# Plasma membrane calcium-transporting ATPase mca-1 (mca-1), Caenorhabditis elegans [G5EFR6]

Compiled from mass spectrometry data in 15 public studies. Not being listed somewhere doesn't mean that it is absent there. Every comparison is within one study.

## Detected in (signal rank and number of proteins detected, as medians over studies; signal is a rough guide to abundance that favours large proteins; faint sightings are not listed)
- young adult [no. 1500 of 5200 (2 studies, 1100 to 2000)]
- whole animal [no. 1900 of 5500 (2 studies, 940 to 2800)]
- gravid adult [no. 1900 of 3400 (1 study)]
- L4 larva [no. 2900 of 6000 (1 study)]
- whole organism [no. 2400 of 4100 (4 studies, 2000 to 2900)]
- whole body [no. 3200 of 5200 (5 studies, 1000 to 3800)]

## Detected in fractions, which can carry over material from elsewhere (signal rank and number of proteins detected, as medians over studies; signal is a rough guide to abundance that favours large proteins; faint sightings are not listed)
- L4 larva, mitochondria [no. 1600 of 5900 (1 study)]

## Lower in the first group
- added Sip1 vs no added chaperone, in insoluble fraction of lysate from non-synchronized hsp-17 deletion Caenorhabditis elegans heated at 37 °C: 2.2-fold (n=4)